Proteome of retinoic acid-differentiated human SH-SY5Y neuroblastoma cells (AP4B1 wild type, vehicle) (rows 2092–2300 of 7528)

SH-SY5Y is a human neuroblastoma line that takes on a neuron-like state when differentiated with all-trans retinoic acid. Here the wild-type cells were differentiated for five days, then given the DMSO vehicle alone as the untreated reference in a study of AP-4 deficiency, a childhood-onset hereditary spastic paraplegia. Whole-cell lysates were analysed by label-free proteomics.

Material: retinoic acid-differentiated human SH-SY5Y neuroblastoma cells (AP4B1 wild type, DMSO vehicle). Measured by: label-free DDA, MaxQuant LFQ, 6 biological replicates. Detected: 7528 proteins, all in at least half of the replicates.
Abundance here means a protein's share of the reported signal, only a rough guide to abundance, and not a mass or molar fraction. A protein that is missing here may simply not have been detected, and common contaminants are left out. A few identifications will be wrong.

2092. APOOL, MICOS complex subunit MIC27 [Q6UXV4]	64 ppm
2093. FDXR, NADPH:adrenodoxin oxidoreductase, mitochondrial [P22570]	63 ppm
2094. CIT, Citron Rho-interacting kinase [O14578]	63 ppm
2095. PCOLCE, Procollagen C-endopeptidase enhancer 1 [Q15113]	63 ppm
2096. CDS2, Phosphatidate cytidylyltransferase 2 [O95674]	63 ppm
2097. CD63, CD63 antigen [P08962]	63 ppm
2098. TUBGCP3, Gamma-tubulin complex component 3 [Q96CW5]	63 ppm
2099. WDR43, WD repeat-containing protein 43 [Q15061]	63 ppm
2100. HGS, Hepatocyte growth factor-regulated tyrosine kinase substrate [O14964]	63 ppm
2101. SCAPER, S phase cyclin A-associated protein in the endoplasmic reticulum [Q9BY12]	63 ppm
2102. LSM1, U6 snRNA-associated Sm-like protein LSm1 [O15116]	63 ppm
2103. MFAP1, Microfibrillar-associated protein 1 [P55081]	63 ppm
2104. PIP4K2B, Phosphatidylinositol 5-phosphate 4-kinase type-2 beta [P78356]	63 ppm
2105. TERF2IP, Telomeric repeat-binding factor 2-interacting protein 1 [Q9NYB0]	63 ppm
2106. FN3K, Fructosamine-3-kinase [Q9H479]	63 ppm
2107. PAF1, RNA polymerase II-associated factor 1 homolog [Q8N7H5]	63 ppm
2108. CDKN2C, Cyclin-dependent kinase 4 inhibitor C [P42773]	63 ppm
2109. RFC5, Replication factor C subunit 5 [P40937]	63 ppm
2110. DARS2, Aspartate--tRNA ligase, mitochondrial [Q6PI48]	63 ppm
2111. COG2, Conserved oligomeric Golgi complex subunit 2 [Q14746]	63 ppm
2112. FTO, Alpha-ketoglutarate-dependent dioxygenase FTO [Q9C0B1]	63 ppm
2113. HACD2, Very-long-chain (3R)-3-hydroxyacyl-CoA dehydratase 2 [Q6Y1H2]	63 ppm
2114. RFC4, Replication factor C subunit 4 [P35249]	63 ppm
2115. MTHFD1L, Monofunctional C1-tetrahydrofolate synthase, mitochondrial [Q6UB35]	63 ppm
2116. SPECC1L, Cytospin-A [Q69YQ0]	63 ppm
2117. SIRT1, NAD-dependent protein deacetylase sirtuin-1 [Q96EB6]	63 ppm
2118. CLIP2, CAP-Gly domain-containing linker protein 2 [Q9UDT6]	62 ppm
2119. PRKACA, cAMP-dependent protein kinase catalytic subunit alpha [P17612]	62 ppm
2120. UBQLN2, Ubiquilin-2 [Q9UHD9]	62 ppm
2121. PSMD5, 26S proteasome non-ATPase regulatory subunit 5 [Q16401]	62 ppm
2122. ADK, Adenosine kinase [P55263]	62 ppm
2123. TOLLIP, Toll-interacting protein [Q9H0E2]	62 ppm
2124. MINPP1, Multiple inositol polyphosphate phosphatase 1 [Q9UNW1]	62 ppm
2125. DNAJC11, DnaJ homolog subfamily C member 11 [Q9NVH1]	62 ppm
2126. CIP2A, Protein CIP2A [Q8TCG1]	62 ppm
2127. SSBP2, Single-stranded DNA-binding protein 2 [P81877]	62 ppm
2128. DLG2, Disks large homolog 2 [Q15700]	62 ppm
2129. ARID1A, AT-rich interactive domain-containing protein 1A [O14497]	62 ppm
2130. MRPS27, Small ribosomal subunit protein mS27 [Q92552]	62 ppm
2131. MTX1, Metaxin-1 [Q13505]	62 ppm
2132. UBE2L6, Ubiquitin/ISG15-conjugating enzyme E2 L6 [O14933]	62 ppm
2133. GRIPAP1, GRIP1-associated protein 1 [Q4V328]	62 ppm
2134. ISOC2, Isochorismatase domain-containing protein 2 [Q96AB3]	61 ppm
2135. NDUFAF4, NADH dehydrogenase [ubiquinone] 1 alpha subcomplex assembly factor 4 [Q9P032]	61 ppm
2136. PSMD9, 26S proteasome non-ATPase regulatory subunit 9 [O00233]	61 ppm
2137. MRPL13, Large ribosomal subunit protein uL13m [Q9BYD1]	61 ppm
2138. ATP6V1D, V-type proton ATPase subunit D [Q9Y5K8]	61 ppm
2139. RAB5B, Ras-related protein Rab-5B [P61020]	61 ppm
2140. MECP2, Methyl-CpG-binding protein 2 [P51608]	61 ppm
2141. TRIM2, Tripartite motif-containing protein 2 [Q9C040]	61 ppm
2142. PDE7A, High affinity 3',5'-cyclic-AMP phosphodiesterase 7A [Q13946]	61 ppm
2143. EXOC8, Exocyst complex component 8 [Q8IYI6]	61 ppm
2144. CRELD2, Protein disulfide isomerase CRELD2 [Q6UXH1]	61 ppm
2145. UROD, Uroporphyrinogen decarboxylase [P06132]	61 ppm
2146. ZBED4, Zinc finger BED domain-containing protein 4 [O75132]	61 ppm
2147. TCERG1, Transcription elongation regulator 1 [O14776]	61 ppm
2148. RELA, Transcription factor p65 [Q04206]	61 ppm
2149. PSME3IP1, PSME3-interacting protein [Q9GZU8]	61 ppm
2150. PDE4B, 3',5'-cyclic-AMP phosphodiesterase 4B [Q07343]	61 ppm
2151. STAT1, Signal transducer and activator of transcription 1-alpha/beta [P42224]	61 ppm
2152. DNAJC14, DnaJ homolog subfamily C member 14 [Q6Y2X3]	61 ppm
2153. SEC24D, Protein transport protein Sec24D [O94855]	61 ppm
2154. PPP1R8, Nuclear inhibitor of protein phosphatase 1 [Q12972]	61 ppm
2155. AFG3L2, Mitochondrial inner membrane m-AAA protease component AFG3L2 [Q9Y4W6]	61 ppm
2156. NDUFS8, NADH dehydrogenase [ubiquinone] iron-sulfur protein 8, mitochondrial [O00217]	61 ppm
2157. PPP4R3A, Serine/threonine-protein phosphatase 4 regulatory subunit 3A [Q6IN85]	61 ppm
2158. MRPL49, Large ribosomal subunit protein mL49 [Q13405]	61 ppm
2159. KHDRBS3, KH domain-containing, RNA-binding, signal transduction-associated protein 3 [O75525]	61 ppm
2160. TXN2, Thioredoxin, mitochondrial [Q99757]	61 ppm
2161. NUDT3, Diphosphoinositol polyphosphate phosphohydrolase 1 [O95989]	61 ppm
2162. TPD52, Tumor protein D52 [P55327]	61 ppm
2163. PANX1, Pannexin-1 [Q96RD7]	60 ppm
2164. TBL3, Transducin beta-like protein 3 [Q12788]	60 ppm
2165. EMG1, Ribosomal RNA small subunit methyltransferase NEP1 [Q92979]	60 ppm
2166. GTF3C3, General transcription factor 3C polypeptide 3 [Q9Y5Q9]	60 ppm
2167. LAS1L, Ribosomal biogenesis protein LAS1L [Q9Y4W2]	60 ppm
2168. VEZF1, Vascular endothelial zinc finger 1 [Q14119]	60 ppm
2169. AGFG1, Arf-GAP domain and FG repeat-containing protein 1 [P52594]	60 ppm
2170. UFL1, E3 UFM1-protein ligase 1 [O94874]	60 ppm
2171. TIMM8A, Mitochondrial import inner membrane translocase subunit Tim8 A [O60220]	60 ppm
2172. MBOAT7, Membrane-bound acylglycerophosphatidylinositol O-acyltransferase MBOAT7 [Q96N66]	60 ppm
2173. DBR1, Lariat debranching enzyme [Q9UK59]	60 ppm
2174. MAPK3, Mitogen-activated protein kinase 3 [P27361]	60 ppm
2175. PTGES2, Prostaglandin E synthase 2 [Q9H7Z7]	60 ppm
2176. LLPH, Protein LLP homolog [Q9BRT6]	60 ppm
2177. MRPL1, Large ribosomal subunit protein uL1m [Q9BYD6]	60 ppm
2178. AHCYL1, S-adenosylhomocysteine hydrolase-like protein 1 [O43865]	60 ppm
2179. MRPL39, Large ribosomal subunit protein mL39 [Q9NYK5]	60 ppm
2180. TMOD3, Tropomodulin-3 [Q9NYL9]	60 ppm
2181. TRMT1L, tRNA (guanine(27)-N(2))-dimethyltransferase [Q7Z2T5]	60 ppm
2182. CLGN, Calmegin [O14967]	60 ppm
2183. PDXK, Pyridoxal kinase [O00764]	60 ppm
2184. CHMP3, Charged multivesicular body protein 3 [Q9Y3E7]	60 ppm
2185. PSMD10, 26S proteasome non-ATPase regulatory subunit 10 [O75832]	59 ppm
2186. PPP1R11, E3 ubiquitin-protein ligase PPP1R11 [O60927]	59 ppm
2187. SEC16A, Protein transport protein Sec16A [O15027]	59 ppm
2188. CENPF, Centromere protein F [P49454]	59 ppm
2189. RANBP3, Ran-binding protein 3 [Q9H6Z4]	59 ppm
2190. GET4, Golgi to ER traffic protein 4 homolog [Q7L5D6]	59 ppm
2191. MRPS6, Small ribosomal subunit protein bS6m [P82932]	59 ppm
2192. MRPL37, Large ribosomal subunit protein mL37 [Q9BZE1]	59 ppm
2193. NCAPD2, Condensin complex subunit 1 [Q15021]	59 ppm
2194. RBM28, RNA-binding protein 28 [Q9NW13]	59 ppm
2195. PPP3CA, Protein phosphatase 3 catalytic subunit alpha [Q08209]	59 ppm
2196. AP1G1, AP-1 complex subunit gamma-1 [O43747]	59 ppm
2197. GGA1, ADP-ribosylation factor-binding protein GGA1 [Q9UJY5]	59 ppm
2198. FNBP1, Formin-binding protein 1 [Q96RU3]	59 ppm
2199. ZNF638, Zinc finger protein 638 [Q14966]	59 ppm
2200. ATG3, Ubiquitin-like-conjugating enzyme ATG3 [Q9NT62]	59 ppm
2201. HEATR1, HEAT repeat-containing protein 1 [Q9H583]	59 ppm
2202. TM7SF2, Delta(14)-sterol reductase TM7SF2 [O76062]	59 ppm
2203. CDC42BPB, Serine/threonine-protein kinase MRCK beta [Q9Y5S2]	59 ppm
2204. SIN3A, Paired amphipathic helix protein Sin3a [Q96ST3]	59 ppm
2205. EIF2B5, Translation initiation factor eIF2B subunit epsilon [Q13144]	59 ppm
2206. PLXNB2, Plexin-B2 [O15031]	59 ppm
2207. GTF2F1, General transcription factor IIF subunit 1 [P35269]	59 ppm
2208. NOP2, 28S rRNA (cytosine(4447)-C(5))-methyltransferase [P46087]	59 ppm
2209. FADS2, Acyl-CoA 6-desaturase [O95864]	59 ppm
2210. RAB2B, Ras-related protein Rab-2B [Q8WUD1]	59 ppm
2211. RAB13, Ras-related protein Rab-13 [P51153]	59 ppm
2212. PTPN12, Tyrosine-protein phosphatase non-receptor type 12 [Q05209]	59 ppm
2213. FN3KRP, Ketosamine-3-kinase [Q9HA64]	59 ppm
2214. GTF3C2, General transcription factor 3C polypeptide 2 [Q8WUA4]	58 ppm
2215. SELENOI, Ethanolaminephosphotransferase 1 [Q9C0D9]	58 ppm
2216. AP3M1, AP-3 complex subunit mu-1 [Q9Y2T2]	58 ppm
2217. NUP50, Nuclear pore complex protein Nup50 [Q9UKX7]	58 ppm
2218. GORASP2, Golgi reassembly-stacking protein 2 [Q9H8Y8]	58 ppm
2219. ABRAXAS2, BRISC complex subunit Abraxas 2 [Q15018]	58 ppm
2220. TRMT61A, tRNA (adenine(58)-N(1))-methyltransferase catalytic subunit TRMT61A [Q96FX7]	58 ppm
2221. PTCD3, Small ribosomal subunit protein mS39 [Q96EY7]	58 ppm
2222. SNAP25, Synaptosomal-associated protein 25 [P60880]	58 ppm
2223. MRPL22, Large ribosomal subunit protein uL22m [Q9NWU5]	58 ppm
2224. NDUFA2, NADH dehydrogenase [ubiquinone] 1 alpha subcomplex subunit 2 [O43678]	58 ppm
2225. PPM1B, Protein phosphatase 1B [O75688]	58 ppm
2226. TMEM230, Transmembrane protein 230 [Q96A57]	58 ppm
2227. ATP6AP1, V-type proton ATPase subunit S1 [Q15904]	58 ppm
2228. FKBP5, Peptidyl-prolyl cis-trans isomerase FKBP5 [Q13451]	58 ppm
2229. ELMO1, Engulfment and cell motility protein 1 [Q92556]	58 ppm
2230. WNK1, Serine/threonine-protein kinase WNK1 [Q9H4A3]	58 ppm
2231. MDC1, Mediator of DNA damage checkpoint protein 1 [Q14676]	58 ppm
2232. PURA, Transcriptional activator protein Pur-alpha [Q00577]	58 ppm
2233. SH3D19, SH3 domain-containing protein 19 [Q5HYK7]	58 ppm
2234. GLDC, Glycine dehydrogenase (decarboxylating), mitochondrial [P23378]	58 ppm
2235. CDK2AP1/CDK2AP2, Cyclin-dependent kinase 2-associated protein 1 [O14519]	58 ppm
2236. IFT27, Intraflagellar transport protein 27 homolog [Q9BW83]	58 ppm
2237. CUL5, Cullin-5 [Q93034]	58 ppm
2238. MCRIP1, Mapk-regulated corepressor-interacting protein 1 [C9JLW8]	58 ppm
2239. EIF2B4, Translation initiation factor eIF2B subunit delta [Q9UI10]	58 ppm
2240. RIMOC1, RAB7A-interacting MON1-CCZ1 complex subunit 1 [A6NDU8]	57 ppm
2241. RBBP5, Retinoblastoma-binding protein 5 [Q15291]	57 ppm
2242. RBX1, E3 ubiquitin-protein ligase RBX1 [P62877]	57 ppm
2243. VAC14, Protein VAC14 homolog [Q08AM6]	57 ppm
2244. ACOT9, Acyl-coenzyme A thioesterase 9, mitochondrial [Q9Y305]	57 ppm
2245. GPAT4, Glycerol-3-phosphate acyltransferase 4 [Q86UL3]	57 ppm
2246. SORCS1, VPS10 domain-containing receptor SorCS1 [Q8WY21]	57 ppm
2247. MRPS2, Small ribosomal subunit protein uS2m [Q9Y399]	57 ppm
2248. TMOD2, Tropomodulin-2 [Q9NZR1]	57 ppm
2249. RRBP1, Ribosome-binding protein 1 [Q9P2E9]	57 ppm
2250. MAD2L1, Mitotic spindle assembly checkpoint protein MAD2A [Q13257]	57 ppm
2251. STK24, Serine/threonine-protein kinase 24 [Q9Y6E0]	57 ppm
2252. NCAPH, Condensin complex subunit 2 [Q15003]	57 ppm
2253. CHP1, Calcineurin B homologous protein 1 [Q99653]	57 ppm
2254. CCDC6, Coiled-coil domain-containing protein 6 [Q16204]	57 ppm
2255. TEX10, Testis-expressed protein 10 [Q9NXF1]	57 ppm
2256. CSTF1, Cleavage stimulation factor subunit 1 [Q05048]	57 ppm
2257. DDX19B, ATP-dependent RNA helicase DDX19B [Q9UMR2]	57 ppm
2258. CROCC, Rootletin [Q5TZA2]	57 ppm
2259. RB1, Retinoblastoma-associated protein [P06400]	57 ppm
2260. BLOC1S2, Biogenesis of lysosome-related organelles complex 1 subunit 2 [Q6QNY1]	57 ppm
2261. ZKSCAN1, Zinc finger protein with KRAB and SCAN domains 1 [P17029]	57 ppm
2262. ELAVL2, ELAV-like protein 2 [Q12926]	57 ppm
2263. UBE2O, (E3-independent) E2 ubiquitin-conjugating enzyme [Q9C0C9]	57 ppm
2264. TSC1, Hamartin [Q92574]	56 ppm
2265. APP, Amyloid-beta precursor protein [P05067]	56 ppm
2266. HDAC6, Protein deacetylase HDAC6 [Q9UBN7]	56 ppm
2267. SCAF1, Splicing factor, arginine/serine-rich 19 [Q9H7N4]	56 ppm
2268. CELF1, CUGBP Elav-like family member 1 [Q92879]	56 ppm
2269. SS18, Protein SSXT [Q15532]	56 ppm
2270. SGIP1, SH3-containing GRB2-like protein 3-interacting protein 1 [Q9BQI5]	56 ppm
2271. PIK3C2A, Phosphatidylinositol 4-phosphate 3-kinase C2 domain-containing subunit alpha [O00443]	56 ppm
2272. LNPK, Endoplasmic reticulum junction formation protein lunapark [Q9C0E8]	56 ppm
2273. MTOR, Serine/threonine-protein kinase mTOR [P42345]	56 ppm
2274. KIF1A, Kinesin-like protein KIF1A [Q12756]	56 ppm
2275. CTPS2, CTP synthase 2 [Q9NRF8]	56 ppm
2276. FAHD1, Oxaloacetate tautomerase FAHD1, mitochondrial [Q6P587]	56 ppm
2277. RER1, Protein RER1 [O15258]	56 ppm
2278. ADI1, Acireductone dioxygenase [Q9BV57]	56 ppm
2279. MAP1S, Microtubule-associated protein 1S [Q66K74]	56 ppm
2280. ZNF362, Zinc finger protein 362 [Q5T0B9]	56 ppm
2281. CHMP1B, Charged multivesicular body protein 1b [Q7LBR1]	56 ppm
2282. MRPS5, Small ribosomal subunit protein uS5m [P82675]	56 ppm
2283. ABHD10, Palmitoyl-protein thioesterase ABHD10, mitochondrial [Q9NUJ1]	56 ppm
2284. RTCA, RNA 3'-terminal phosphate cyclase [O00442]	56 ppm
2285. ARL8B, ADP-ribosylation factor-like protein 8B [Q9NVJ2]	56 ppm
2286. MRPS15, Small ribosomal subunit protein uS15m [P82914]	56 ppm
2287. PC, Pyruvate carboxylase, mitochondrial [P11498]	56 ppm
2288. GNB4, Guanine nucleotide-binding protein subunit beta-4 [Q9HAV0]	56 ppm
2289. BCCIP, BRCA2 and CDKN1A-interacting protein [Q9P287]	56 ppm
2290. ZC2HC1A, Zinc finger C2HC domain-containing protein 1A [Q96GY0]	56 ppm
2291. CDK11B, Cyclin-dependent kinase 11B [P21127]	56 ppm
2292. TIMM8B, Mitochondrial import inner membrane translocase subunit Tim8 B [Q9Y5J9]	56 ppm
2293. GOLGA3, Golgin subfamily A member 3 [Q08378]	55 ppm
2294. RAB3GAP1, Rab3 GTPase-activating protein catalytic subunit [Q15042]	55 ppm
2295. CYP26A1, Cytochrome P450 26A1 [O43174]	55 ppm
2296. DCHS1, Protocadherin-16 [Q96JQ0]	55 ppm
2297. PPP4C, Serine/threonine-protein phosphatase 4 catalytic subunit [P60510]	55 ppm
2298. EFL1, Elongation factor-like GTPase 1 [Q7Z2Z2]	55 ppm
2299. NUDCD1, NudC domain-containing protein 1 [Q96RS6]	55 ppm
2300. CRELD1, Protein disulfide isomerase CRELD1 [Q96HD1]	55 ppm